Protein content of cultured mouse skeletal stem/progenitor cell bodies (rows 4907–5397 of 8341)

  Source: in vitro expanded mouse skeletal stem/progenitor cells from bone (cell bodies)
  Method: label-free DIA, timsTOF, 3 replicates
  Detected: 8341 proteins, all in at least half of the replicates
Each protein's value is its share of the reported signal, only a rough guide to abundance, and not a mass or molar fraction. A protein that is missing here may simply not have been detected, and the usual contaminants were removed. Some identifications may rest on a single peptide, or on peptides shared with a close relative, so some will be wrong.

rank	gene	name	share (ppm)
4907	Wbp11	WW domain-binding protein 11	15
4908	Stk17b	Serine/threonine-protein kinase 17B	15
4909	Ankle2	Ankyrin repeat and LEM domain-containing protein 2	15
4910	Atg2a	Autophagy-related protein 2 homolog A	15
4911	Rint1	RAD50-interacting protein 1	15
4912	Tubgcp2	Gamma-tubulin complex component 2	15
4913	Traf7	E3 ubiquitin-protein ligase TRAF7	15
4914	Ggps1	Geranylgeranyl pyrophosphate synthase	15
4915	Ndufs6	NADH dehydrogenase [ubiquinone] iron-sulfur protein 6, mitochondrial	15
4916	Polr1b	DNA-directed RNA polymerase I subunit RPA2	15
4917	Gtf2a2	Transcription initiation factor IIA subunit 2	15
4918	Tp53bp1	TP53-binding protein 1	15
4919	Usp16	Ubiquitin carboxyl-terminal hydrolase 16	15
4920	Inpp4a	Inositol polyphosphate-4-phosphatase type I A	15
4921	Cutc	Copper homeostasis protein cutC homolog	15
4922	Ubxn6	UBX domain-containing protein 6	15
4923	Rrp1b	Ribosomal RNA processing protein 1 homolog B	15
4924	Gid8	Glucose-induced degradation protein 8 homolog	15
4925	Stk16	Serine/threonine-protein kinase 16	15
4926	Rtf1	RNA polymerase-associated protein RTF1 homolog	15
4927	Was	Actin nucleation-promoting factor WAS	15
4928	Dph1	2-(3-amino-3-carboxypropyl)histidine synthase subunit 1	15
4929	Rbm4	RNA-binding protein 4	15
4930	Igf1r	Insulin-like growth factor 1 receptor	15
4931	Fut11	GDP-fucose protein O-fucosyltransferase 4	15
4932	Kdelr1	ER lumen protein-retaining receptor 1	15
4933	Xiap	E3 ubiquitin-protein ligase XIAP	15
4934	Afg2a	ATPase family gene 2 protein homolog A	15
4935	Rab5if	GEL complex subunit OPTI	15
4936	Ggta1	N-acetyllactosaminide alpha-1,3-galactosyltransferase	15
4937	Cdk20	Cyclin-dependent kinase 20	15
4938	Ireb2	Iron-responsive element-binding protein 2	15
4939	Ada	Adenosine deaminase	15
4940	Naa10	N-alpha-acetyltransferase 10	15
4941	Pip4p1	Type 1 phosphatidylinositol 4,5-bisphosphate 4-phosphatase	15
4942	Arhgap27	Rho GTPase-activating protein 27	15
4943	Wdr45b	WD repeat domain phosphoinositide-interacting protein 3	15
4944	Rab30	Ras-related protein Rab-30	15
4945	Crybg3	Beta/gamma crystallin domain-containing protein 3	14
4946	Bnip2	BCL2/adenovirus E1B 19 kDa protein-interacting protein 2	14
4947	Cd274	Programmed cell death 1 ligand 1	14
4948	Tox4	TOX high mobility group box family member 4	14
4949	Q9CYI0	Protein Njmu-R1	14
4950	Loxl2	Lysyl oxidase homolog 2	14
4951	Spn	Leukosialin	14
4952	Ube2a	Ubiquitin-conjugating enzyme E2 A	14
4953	Ythdc1	YTH domain-containing protein 1	14
4954	Camlg	Guided entry of tail-anchored proteins factor CAMLG	14
4955	Gtf2e2	General transcription factor IIE subunit 2	14
4956	Ank1	Ankyrin-1	14
4957	Sfrp1	Secreted frizzled-related protein 1	14
4958	Dhx33	ATP-dependent RNA helicase DHX33	14
4959	Stap1	Signal-transducing adaptor protein 1	14
4960	B3galt6	Beta-1,3-galactosyltransferase 6	14
4961	Necap2	Adaptin ear-binding coat-associated protein 2	14
4962	Tom1l1	TOM1-like protein 1	14
4963	Ino80	Chromatin-remodeling ATPase INO80	14
4964	Ube2b	Ubiquitin-conjugating enzyme E2 B	14
4965	Mrps31	Small ribosomal subunit protein mS31	14
4966	Itpk1	Inositol-tetrakisphosphate 1-kinase	14
4967	Antxr2	Anthrax toxin receptor 2	14
4968	Entpd6	Ectonucleoside triphosphate diphosphohydrolase 6	14
4969	Slc36a1	Proton-coupled amino acid transporter 1	14
4970	Cyb5r4	Cytochrome b5 reductase 4	14
4971	Txndc11	Thioredoxin domain-containing protein 11	14
4972	Cdk17	Cyclin-dependent kinase 17	14
4973	Brd4	Bromodomain-containing protein 4	14
4974	Serhl	Serine hydrolase-like protein	14
4975	Pi4k2b	Phosphatidylinositol 4-kinase type 2-beta	14
4976	Lpl	Lipoprotein lipase	14
4977	Prkch	Protein kinase C eta type	14
4978	Prkacb	cAMP-dependent protein kinase catalytic subunit beta	14
4979	Vamp4	Vesicle-associated membrane protein 4	14
4980	Pdp1	[Pyruvate dehydrogenase [acetyl-transferring]]-phosphatase 1, mitochondrial	14
4981	Pole3	DNA polymerase epsilon subunit 3	14
4982	Srek1	Splicing regulatory glutamine/lysine-rich protein 1	14
4983	Znf263	Zinc finger protein 263	14
4984	Gstk1	Glutathione S-transferase kappa 1	14
4985	Lsm14a	Protein LSM14 homolog A	14
4986	Dennd10	DENN domain-containing protein 10	14
4987	Ckmt2	Creatine kinase S-type, mitochondrial	14
4988	Hint2	Adenosine 5'-monophosphoramidase HINT2	14
4989	Mipep	Mitochondrial intermediate peptidase	14
4990	Rnd3	Rho-related GTP-binding protein RhoE	14
4991	Lypla1	Acyl-protein thioesterase 1	14
4992	Stag2	Cohesin subunit SA-2	14
4993	Tmem126b	Complex I assembly factor TMEM126B, mitochondrial	14
4994	Thg1l	Probable tRNA(His) guanylyltransferase	14
4995	Tex30	Testis-expressed protein 30	14
4996	Clp1	Polyribonucleotide 5'-hydroxyl-kinase Clp1	14
4997	Ythdf2	YTH domain-containing family protein 2	14
4998	Pola2	DNA polymerase alpha subunit B	14
4999	Hcfc2	Host cell factor 2	14
5000	Mtss2	Protein MTSS 2	14
5001	Cmbl	Carboxymethylenebutenolidase homolog	14
5002	Ppp4r1	Serine/threonine-protein phosphatase 4 regulatory subunit 1	14
5003	Cldnd1	Claudin domain-containing protein 1	14
5004	Ap3m2	AP-3 complex subunit mu-2	14
5005	Yy1	Transcriptional repressor protein YY1	14
5006	Polb	DNA polymerase beta	14
5007	Rab11a	Ras-related protein Rab-11A	14
5008	Sphk1	Sphingosine kinase 1	14
5009	Dpp8	Dipeptidyl peptidase 8	14
5010	Letmd1	LETM1 domain-containing protein 1	14
5011	Ndufb1	NADH dehydrogenase [ubiquinone] 1 beta subcomplex subunit 1	14
5012	Gsdme	Gasdermin-E	14
5013	B4galt7	Beta-1,4-galactosyltransferase 7	14
5014	Gas6	Growth arrest-specific protein 6	14
5015	Jmjd8	JmjC domain-containing protein 8	14
5016	Fam136a	Protein FAM136A	14
5017	Macrod1	ADP-ribose glycohydrolase MACROD1	14
5018	Slc11a2	Natural resistance-associated macrophage protein 2	14
5019	Mrpl1	Large ribosomal subunit protein uL1m	14
5020	Mef2a/Mef2c	Myocyte-specific enhancer factor 2A	14
5021	Trappc14	Trafficking protein particle complex subunit 14	14
5022	Mmgt1	ER membrane protein complex subunit 5	14
5023	Eif2b4	Translation initiation factor eIF2B subunit delta	14
5024	Bltp2	Bridge-like lipid transfer protein family member 2	14
5025	Tbc1d5	TBC1 domain family member 5	14
5026	Oma1	Metalloendopeptidase OMA1, mitochondrial	14
5027	Ntpcr	Cancer-related nucleoside-triphosphatase homolog	14
5028	Ripor1	Rho family-interacting cell polarization regulator 1	14
5029	Ccl2	C-C motif chemokine 2	14
5030	Mfap1a/Mfap1b	Microfibrillar-associated protein 1A	14
5031	Seh1l	Nucleoporin SEH1	14
5032	Anapc7	Anaphase-promoting complex subunit 7	14
5033	Klhl9	Kelch-like protein 9	14
5034	Thyn1	Thymocyte nuclear protein 1	14
5035	Cul7	Cullin-7	14
5036	Usp40	Ubiquitin carboxyl-terminal hydrolase 40	14
5037	Slco4a1	Solute carrier organic anion transporter family member 4A1	14
5038	Tmem201	Transmembrane protein 201	14
5039	N4bp1	NEDD4-binding protein 1	14
5040	Dmap1	DNA methyltransferase 1-associated protein 1	14
5041	Ncbp3	Nuclear cap-binding protein subunit 3	14
5042	Osbpl1a	Oxysterol-binding protein-related protein 1	14
5043	Smad3	Mothers against decapentaplegic homolog 3	14
5044	Matcap1	Microtubule-associated tyrosine carboxypeptidase 1	14
5045	Mrpl40	Large ribosomal subunit protein mL40	14
5046	Grwd1	Glutamate-rich WD repeat-containing protein 1	14
5047	Nid2	Nidogen-2	14
5048	Txlng	Gamma-taxilin	14
5049	Blm	RecQ-like DNA helicase BLM	14
5050	Gnptg	N-acetylglucosamine-1-phosphotransferase subunit gamma	14
5051	Cpeb2	Cytoplasmic polyadenylation element-binding protein 2	14
5052	Gtf3c2	General transcription factor 3C polypeptide 2	14
5053	Uaca	Uveal autoantigen with coiled-coil domains and ankyrin repeats	14
5054	Toe1	Target of EGR1 protein 1	14
5055	Ubr7	Putative E3 ubiquitin-protein ligase UBR7	14
5056	Fitm2	Acyl-coenzyme A diphosphatase FITM2	14
5057	Mvk	Mevalonate kinase	14
5058	Cdkn2a	Cyclin-dependent kinase inhibitor 2A	14
5059	Dido1	Death-inducer obliterator 1	14
5060	Hdac5	Histone deacetylase 5	14
5061	Sbno1	Protein strawberry notch homolog 1	14
5062	Cryzl2	Quinone oxidoreductase-like protein 2	14
5063	Tjp2	Tight junction protein 2	14
5064	Pter	N-acetyltaurine hydrolase	14
5065	Fxyd1	Phospholemman	14
5066	Hdac6	Protein deacetylase HDAC6	14
5067	Aarsd1	Alanyl-tRNA editing protein Aarsd1	14
5068	Il2rg	Cytokine receptor common subunit gamma	14
5069	Pdcd4	Programmed cell death protein 4	14
5070	Arsk	Arylsulfatase K	14
5071	Snx30	Sorting nexin-30	14
5072	Tm6sf1	Transmembrane 6 superfamily member 1	14
5073	Mff	Mitochondrial fission factor	14
5074	Slc6a12	Sodium- and chloride-dependent betaine transporter	14
5075	Rsl24d1	Probable ribosome biogenesis protein RLP24	14
5076	Pnpla7	Patatin-like phospholipase domain-containing protein 7	14
5077	Men1	Menin	14
5078	Naip2	Baculoviral IAP repeat-containing protein 1b	14
5079	Prkar2a	cAMP-dependent protein kinase type II-alpha regulatory subunit	14
5080	Thoc7	THO complex subunit 7 homolog	14
5081	Mrtfa	Myocardin-related transcription factor A	14
5082	Abhd11	sn-1-specific diacylglycerol lipase ABHD11	14
5083	Klhl42	Kelch-like protein 42	14
5084	Arid4b	AT-rich interactive domain-containing protein 4B	14
5085	Plrg1	Pleiotropic regulator 1	14
5086	Rps6kb2	Ribosomal protein S6 kinase beta-2	14
5087	Syvn1	E3 ubiquitin-protein ligase synoviolin	14
5088	Naa40	N-alpha-acetyltransferase 40	14
5089	Nudt7	Peroxisomal coenzyme A diphosphatase NUDT7	14
5090	Uhrf1	E3 ubiquitin-protein ligase UHRF1	14
5091	Crlf1	Cytokine receptor-like factor 1	14
5092	Phlda1	Pleckstrin homology-like domain family A member 1	14
5093	Rnf31	E3 ubiquitin-protein ligase RNF31	14
5094	Pdpk1	3-phosphoinositide-dependent protein kinase 1	14
5095	Tasor	Protein TASOR	14
5096	Ocrl	Inositol polyphosphate 5-phosphatase OCRL	14
5097	Tmem68	DGAT1/2-independent enzyme synthesizing storage lipids	14
5098	Cxcl14	C-X-C motif chemokine 14	14
5099	Ppp4r3a	Serine/threonine-protein phosphatase 4 regulatory subunit 3A	14
5100	Coq8b	Atypical kinase COQ8B, mitochondrial	14
5101	Ciao3	Cytosolic iron-sulfur assembly component 3	14
5102	Znf330	Zinc finger protein 330	14
5103	Dhx57	Putative ATP-dependent RNA helicase DHX57	14
5104	Gpr176	G-protein coupled receptor 176	14
5105	Arhgap10	Rho GTPase-activating protein 10	14
5106	Pam	Peptidyl-glycine alpha-amidating monooxygenase	13
5107	Kifbp	KIF-binding protein	13
5108	Uck2	Uridine-cytidine kinase 2	13
5109	Lama5	Laminin subunit alpha-5	13
5110	Sowahc	Ankyrin repeat domain-containing protein SOWAHC	13
5111	Nr2c2ap	Nuclear receptor 2C2-associated protein	13
5112	Egln1	Egl nine homolog 1	13
5113	Rgs10	Regulator of G-protein signaling 10	13
5114	Wars2	Tryptophan--tRNA ligase, mitochondrial	13
5115	Paat	ATPase PAAT	13
5116	Smarca2	SWI/SNF-related matrix-associated actin-dependent regulator of chromatin subfamily A member 2	13
5117	Ep300	Histone acetyltransferase p300	13
5118	Slc20a2	Sodium-dependent phosphate transporter 2	13
5119	Jpt1	Jupiter microtubule associated homolog 1	13
5120	Setd7	Histone-lysine N-methyltransferase SETD7	13
5121	Anapc4	Anaphase-promoting complex subunit 4	13
5122	Adck1	AarF domain-containing protein kinase 1	13
5123	Ccnh	Cyclin-H	13
5124	Wdr19	WD repeat-containing protein 19	13
5125	Micall1	MICAL-like protein 1	13
5126	Zfyve16	Zinc finger FYVE domain-containing protein 16	13
5127	Pacsin3	Protein kinase C and casein kinase II substrate protein 3	13
5128	Dcp1a	mRNA-decapping enzyme 1A	13
5129	Slc66a3	Solute carrier family 66 member 3	13
5130	Cbx5	Chromobox protein homolog 5	13
5131	Rab4a	Ras-related protein Rab-4A	13
5132	Gan	Gigaxonin	13
5133	Wdr46	WD repeat-containing protein 46	13
5134	Dtx2	Probable E3 ubiquitin-protein ligase DTX2	13
5135	Mlycd	Malonyl-CoA decarboxylase, mitochondrial	13
5136	Ubp1	Upstream-binding protein 1	13
5137	Mocs3	Adenylyltransferase and sulfurtransferase MOCS3	13
5138	Pappa	Pappalysin-1	13
5139	Qsox1	Sulfhydryl oxidase 1	13
5140	Gfer	FAD-linked sulfhydryl oxidase ALR	13
5141	Arid1a	AT-rich interactive domain-containing protein 1A	13
5142	Jak3	Tyrosine-protein kinase JAK3	13
5143	Antkmt	Adenine nucleotide translocase lysine N-methyltransferase	13
5144	Miga2	Mitoguardin 2	13
5145	Carnmt1	Carnosine N-methyltransferase	13
5146	Gng5	Guanine nucleotide-binding protein G(I)/G(S)/G(O) subunit gamma-5	13
5147	Ints1	Integrator complex subunit 1	13
5148	Ublcp1	Ubiquitin-like domain-containing CTD phosphatase 1	13
5149	Ifrd2	Interferon-related developmental regulator 2	13
5150	Bloc1s3	Biogenesis of lysosome-related organelles complex 1 subunit 3	13
5151	Thy1	Thy-1 membrane glycoprotein	13
5152	Tcf25	Ribosome quality control complex subunit TCF25	13
5153	Abcg2	Broad substrate specificity ATP-binding cassette transporter ABCG2	13
5154	Nme4	Nucleoside diphosphate kinase, mitochondrial	13
5155	Fam241a	Uncharacterized protein FAM241A	13
5156	Tacc3	Transforming acidic coiled-coil-containing protein 3	13
5157	Tm4sf1	Transmembrane 4 L6 family member 1	13
5158	Brap	BRCA1-associated protein	13
5159	Tmem179b	Transmembrane protein 179B	13
5160	Pex10	Peroxisome biogenesis factor 10	13
5161	Sh3glb2	Endophilin-B2	13
5162	Sipa1	Signal-induced proliferation-associated protein 1	13
5163	Kntc1	Kinetochore-associated protein 1	13
5164	Rnf114	E3 ubiquitin-protein ligase RNF114	13
5165	Tsc22d4	TSC22 domain family protein 4	13
5166	Capn7	Calpain-7	13
5167	Cyb561a3	Lysosomal membrane ascorbate-dependent ferrireductase CYB561A3	13
5168	Atpaf2	ATP synthase mitochondrial F1 complex assembly factor 2	13
5169	Tsc22d2	TSC22 domain family protein 2	13
5170	Igf2bp3	Insulin-like growth factor 2 mRNA-binding protein 3	13
5171	Pdzd8	PDZ domain-containing protein 8	13
5172	Prmt3	Protein arginine N-methyltransferase 3	13
5173	Itm2c	Integral membrane protein 2C	13
5174	Prkab1	5'-AMP-activated protein kinase subunit beta-1	13
5175	Bin3	Bridging integrator 3	13
5176	Tapbpl	Tapasin-related protein	13
5177	Cacul1	CDK2-associated and cullin domain-containing protein 1	13
5178	Mcat	Malonyl-CoA-acyl carrier protein transacylase, mitochondrial	13
5179	Wdr74	WD repeat-containing protein 74	13
5180	Elovl1	Very long chain fatty acid elongase 1	13
5181	Dnaaf5	Dynein axonemal assembly factor 5	13
5182	Mras	Ras-related protein M-Ras	13
5183	Exog	Nuclease EXOG, mitochondrial	13
5184	Nol7	U3 small nucleolar RNA-associated protein NOL7	13
5185	Tyk2	Non-receptor tyrosine-protein kinase TYK2	13
5186	Abcb10	ATP-binding cassette sub-family B member 10, mitochondrial	13
5187	Rbm22	Pre-mRNA-splicing factor RBM22	13
5188	Cobll1	Cordon-bleu protein-like 1	13
5189	Mxra7	Matrix-remodeling-associated protein 7	13
5190	Runx1	Runt-related transcription factor 1	13
5191	Hdhd3	Haloacid dehalogenase-like hydrolase domain-containing protein 3	13
5192	Htra1	Serine protease HTRA1	13
5193	Tgfb3	Transforming growth factor beta-3 proprotein	13
5194	Il1a	Interleukin-1 alpha	13
5195	Rbl2	Retinoblastoma-like protein 2	13
5196	Mgmt	Methylated-DNA--protein-cysteine methyltransferase	13
5197	Phldb1	Pleckstrin homology-like domain family B member 1	13
5198	Dpf2	Zinc finger protein ubi-d4	13
5199	Sdf2	Stromal cell-derived factor 2	13
5200	Acbd5	Acyl-CoA-binding domain-containing protein 5	13
5201	Med22	Mediator of RNA polymerase II transcription subunit 22	13
5202	Sap130	Histone deacetylase complex subunit SAP130	13
5203	Cpsf3	Cleavage and polyadenylation specificity factor subunit 3	13
5204	Brix1	Ribosome biogenesis protein BRX1 homolog	13
5205	Opa3	Optic atrophy 3 protein homolog	13
5206	Il10rb	Interleukin-10 receptor subunit beta	13
5207	Adnp	Activity-dependent neuroprotector homeobox protein	13
5208	Islr	Immunoglobulin superfamily containing leucine-rich repeat protein	13
5209	Rpl37	Large ribosomal subunit protein eL37	13
5210	Sh3bgrl2	SH3 domain-binding glutamic acid-rich-like protein 2	13
5211	Ankrd28	Serine/threonine-protein phosphatase 6 regulatory ankyrin repeat subunit A	13
5212	Adh7	All-trans-retinol dehydrogenase [NAD(+)] ADH7	13
5213	Rmdn2	Regulator of microtubule dynamics protein 2	13
5214	Scamp5	Secretory carrier-associated membrane protein 5	13
5215	Ncapg2	Condensin-2 complex subunit G2	13
5216	Bcl2	Apoptosis regulator Bcl-2	13
5217	Naa30	N-alpha-acetyltransferase 30	13
5218	Capn5	Calpain-5	13
5219	Nfic	Nuclear factor 1 C-type	13
5220	Msi2	RNA-binding protein Musashi homolog 2	13
5221	Vps37a	Vacuolar protein sorting-associated protein 37A	13
5222	Lars2	Probable leucine--tRNA ligase, mitochondrial	13
5223	Scd2	Stearoyl-CoA desaturase 2	13
5224	Mapk1ip1l	MAPK-interacting and spindle-stabilizing protein-like	13
5225	Uck1	Uridine-cytidine kinase 1	13
5226	Xrcc6	X-ray repair cross-complementing protein 6	13
5227	Tmem260	Protein O-mannosyl-transferase TMEM260	13
5228	Ccdc126	Coiled-coil domain-containing protein 126	13
5229	Camkk2	Calcium/calmodulin-dependent protein kinase kinase 2	13
5230	Chkb	Choline/ethanolamine kinase	13
5231	Ppwd1	Peptidylprolyl isomerase domain and WD repeat-containing protein 1	13
5232	Amacr	Alpha-methylacyl-CoA racemase	13
5233	C2cd2	C2 domain-containing protein 2	13
5234	Prim1	DNA primase small subunit	13
5235	Prkd2	Serine/threonine-protein kinase D2	13
5236	Casp12	Caspase-12	13
5237	Tmem176b	Transmembrane protein 176B	13
5238	Rbp1	Retinol-binding protein 1	13
5239	Rbm25	RNA-binding protein 25	13
5240	Pgghg	Protein-glucosylgalactosylhydroxylysine glucosidase	13
5241	Gcc2	GRIP and coiled-coil domain-containing protein 2	13
5242	Trim16	Tripartite motif-containing protein 16	13
5243	Maff	Transcription factor MafF	13
5244	Ubr1	E3 ubiquitin-protein ligase UBR1	13
5245	Ssna1	Microtubule nucleation factor SSNA1	13
5246	Uprt	Uracil phosphoribosyltransferase homolog	13
5247	Ear1	Eosinophil cationic protein 1	13
5248	Dpcd	Protein DPCD	13
5249	Plekhb2	Pleckstrin homology domain-containing family B member 2	13
5250	Xrcc4	DNA repair protein XRCC4	13
5251	Fdx2	Ferredoxin-2, mitochondrial	13
5252	Pitpnm1	Membrane-associated phosphatidylinositol transfer protein 1	13
5253	Snx16	Sorting nexin-16	13
5254	Mrpl50	Large ribosomal subunit protein mL50	13
5255	Parp8	Protein mono-ADP-ribosyltransferase PARP8	13
5256	Tpcn2	Two pore channel protein 2	13
5257	Ccdc90b	Coiled-coil domain-containing protein 90B, mitochondrial	13
5258	Cbx6	Chromobox protein homolog 6	13
5259	Cenpv	Centromere protein V	13
5260	Dop1b	Protein DOP1B	13
5261	Ifnar2	Interferon alpha/beta receptor 2	13
5262	Amd2/Amd1	S-adenosylmethionine decarboxylase proenzyme 2	13
5263	Pde4dip	Myomegalin	13
5264	Bloc1s6	Biogenesis of lysosome-related organelles complex 1 subunit 6	13
5265	Ap5m1	AP-5 complex subunit mu-1	13
5266	Sap30l	Histone deacetylase complex subunit SAP30L	13
5267	Cblb	E3 ubiquitin-protein ligase CBL-B	13
5268	Bltp1	Bridge-like lipid transfer protein family member 1	13
5269	Pomgnt1	Protein O-linked-mannose beta-1,2-N-acetylglucosaminyltransferase 1	12
5270	Tmem47	Transmembrane protein 47	12
5271	Cwc22	Pre-mRNA-splicing factor CWC22 homolog	12
5272	Svbp	Small vasohibin-binding protein	12
5273	Zc3h14	Zinc finger CCCH domain-containing protein 14	12
5274	Nedd1	Protein NEDD1	12
5275	Endog	Endonuclease G, mitochondrial	12
5276	Bcar1	Breast cancer anti-estrogen resistance protein 1	12
5277	Cdkn2c	Cyclin-dependent kinase 4 inhibitor C	12
5278	Gngt2	Guanine nucleotide-binding protein G(I)/G(S)/G(O) subunit gamma-T2	12
5279	Cradd	Death domain-containing protein CRADD	12
5280	Plin4	Perilipin-4	12
5281	Osbpl11	Oxysterol-binding protein-related protein 11	12
5282	Abcb8	Mitochondrial potassium channel ATP-binding subunit	12
5283	Ak4	Adenylate kinase 4, mitochondrial	12
5284	Caap1	Caspase activity and apoptosis inhibitor 1	12
5285	Stk25	Serine/threonine-protein kinase 25	12
5286	Smg1	Serine/threonine-protein kinase SMG1	12
5287	Kptn	KICSTOR complex protein kaptin	12
5288	Abhd16a	Phosphatidylserine lipase ABHD16A	12
5289	Rbm19	Probable RNA-binding protein 19	12
5290	Tsku	Tsukushi	12
5291	Rmnd1	Required for meiotic nuclear division protein 1 homolog	12
5292	Stoml1	Stomatin-like protein 1	12
5293	Clk3	Dual specificity protein kinase CLK3	12
5294	Lgalsl	Galectin-related protein	12
5295	Mtmr12	Myotubularin-related protein 12	12
5296	Jmjd7	Bifunctional peptidase and (3S)-lysyl hydroxylase Jmjd7	12
5297	Rtf2	Replication termination factor 2	12
5298	Nt5c3b	7-methylguanosine phosphate-specific 5'-nucleotidase	12
5299	Mki67	Proliferation marker protein Ki-67	12
5300	Fabp7	Fatty acid-binding protein, brain	12
5301	Med14	Mediator of RNA polymerase II transcription subunit 14	12
5302	Pdrg1	p53 and DNA damage-regulated protein 1	12
5303	Nr3c1	Glucocorticoid receptor	12
5304	Evi5	Ecotropic viral integration site 5 protein	12
5305	Eps8	Epidermal growth factor receptor kinase substrate 8	12
5306	Utp14a	U3 small nucleolar RNA-associated protein 14 homolog A	12
5307	Tsr3	18S rRNA aminocarboxypropyltransferase	12
5308	Rapgef2	Rap guanine nucleotide exchange factor 2	12
5309	Taf5	Transcription initiation factor TFIID subunit 5	12
5310	Cmtm3	CKLF-like MARVEL transmembrane domain-containing protein 3	12
5311	Rnaseh2a	Ribonuclease H2 subunit A	12
5312	Tubal3	Tubulin alpha chain-like 3	12
5313	Myo9a	Unconventional myosin-IXa	12
5314	Nipbl	Nipped-B-like protein	12
5315	Tfcp2	Alpha-globin transcription factor CP2	12
5316	Alkbh3	Alpha-ketoglutarate-dependent dioxygenase alkB homolog 3	12
5317	Gabarapl1	Gamma-aminobutyric acid receptor-associated protein-like 1	12
5318	Plscr3	Phospholipid scramblase 3	12
5319	Frmd6	FERM domain-containing protein 6	12
5320	Rprd1a	Regulation of nuclear pre-mRNA domain-containing protein 1A	12
5321	Tnn	Tenascin-N	12
5322	Ncs1	Neuronal calcium sensor 1	12
5323	Selplg	P-selectin glycoprotein ligand 1	12
5324	Bod1l	Biorientation of chromosomes in cell division protein 1-like 1	12
5325	Cdkal1	Threonylcarbamoyladenosine tRNA methylthiotransferase	12
5326	Gdap2	Ganglioside-induced differentiation-associated protein 2	12
5327	Hpse	Heparanase	12
5328	Txndc15	Thioredoxin domain-containing protein 15	12
5329	Mmgt2	Membrane magnesium transporter 2	12
5330	Reep3	Receptor expression-enhancing protein 3	12
5331	Hdgfl3	Hepatoma-derived growth factor-related protein 3	12
5332	Septin6	Septin-6	12
5333	Atg9a	Autophagy-related protein 9A	12
5334	Eefsec	Selenocysteine-specific elongation factor	12
5335	Wdr20	WD repeat-containing protein 20	12
5336	Ercc4	DNA repair endonuclease XPF	12
5337	Atxn1	Ataxin-1	12
5338	Tmem209	Transmembrane protein 209	12
5339	Smg8	Nonsense-mediated mRNA decay factor SMG8	12
5340	Bloc1s2	Biogenesis of lysosome-related organelles complex 1 subunit 2	12
5341	Pus10	tRNA pseudouridine synthase Pus10	12
5342	Acad10	Acyl-CoA dehydrogenase family member 10	12
5343	Slc13a5	Na(+)/citrate cotransporter	12
5344	Pbx1	Pre-B-cell leukemia transcription factor 1	12
5345	Gng7	Guanine nucleotide-binding protein G(I)/G(S)/G(O) subunit gamma-7	12
5346	Tbca	Tubulin-specific chaperone A	12
5347	Cactin	Splicing factor Cactin	12
5348	Pomt2	Protein O-mannosyl-transferase 2	12
5349	Ttc5	Tetratricopeptide repeat protein 5	12
5350	Tbc1d9	TBC1 domain family member 9	12
5351	Anln	Anillin	12
5352	Stx3	Syntaxin-3	12
5353	Rptor	Regulatory-associated protein of mTOR	12
5354	Rpp14	Ribonuclease P protein subunit p14	12
5355	Map3k7	Mitogen-activated protein kinase kinase kinase 7	12
5356	Srpk1	SRSF protein kinase 1	12
5357	Hide1	Protein HIDE1	12
5358	Pik3cd	Phosphatidylinositol 4,5-bisphosphate 3-kinase catalytic subunit delta isoform	12
5359	Runx2	Runt-related transcription factor 2	12
5360	Tlr6	Toll-like receptor 6	12
5361	Scap	Sterol regulatory element-binding protein cleavage-activating protein	12
5362	Tubgcp3	Gamma-tubulin complex component 3	12
5363	Cep152	Centrosomal protein of 152 kDa	12
5364	GOLGA7B	Golgin subfamily A member 7B	12
5365	Phf14	PHD finger protein 14	12
5366	Pnpo	Pyridoxine-5'-phosphate oxidase	12
5367	Acsf3	Malonate--CoA ligase ACSF3, mitochondrial	12
5368	Mtnd4l	NADH-ubiquinone oxidoreductase chain 4L	12
5369	Taok2	Serine/threonine-protein kinase TAO2	12
5370	Irag2	Inositol 1,4,5-triphosphate receptor associated 2	12
5371	Polr1f	DNA-directed RNA polymerase I subunit RPA43	12
5372	Cnot11	CCR4-NOT transcription complex subunit 11	12
5373	Vrk3	Serine/threonine-protein kinase VRK3	12
5374	Lpin2	Phosphatidate phosphatase LPIN2	12
5375	Katna1	Katanin p60 ATPase-containing subunit A1	12
5376	Dtd2	D-aminoacyl-tRNA deacylase 2	12
5377	Tlr4	Toll-like receptor 4	12
5378	Arhgap29	Rho GTPase-activating protein 29	12
5379	Rbm33	RNA-binding protein 33	12
5380	Haus7	HAUS augmin-like complex subunit 7	12
5381	Cacna2d1	Voltage-dependent calcium channel subunit alpha-2/delta-1	12
5382	Wiz	Protein Wiz	12
5383	Timm8a1	Mitochondrial import inner membrane translocase subunit Tim8 A	12
5384	Cdc40	Pre-mRNA-processing factor 17	12
5385	Aars2	Alanine--tRNA ligase, mitochondrial	12
5386	Mecp2	Methyl-CpG-binding protein 2	12
5387	Arid2	AT-rich interactive domain-containing protein 2	12
5388	RO60	RNA-binding protein Ro60	12
5389	Itga9	Integrin alpha-9	12
5390	Pign	GPI ethanolamine phosphate transferase 1	12
5391	Chchd2	Coiled-coil-helix-coiled-coil-helix domain-containing protein 2	12
5392	Adam8	Disintegrin and metalloproteinase domain-containing protein 8	12
5393	Vrk2	Serine/threonine-protein kinase VRK2	12
5394	Fig4	Polyphosphoinositide phosphatase	12
5395	Morf4l1	Mortality factor 4-like protein 1	12
5396	Peds1	Plasmanylethanolamine desaturase 1	12
5397	Cdk12	Cyclin-dependent kinase 12	12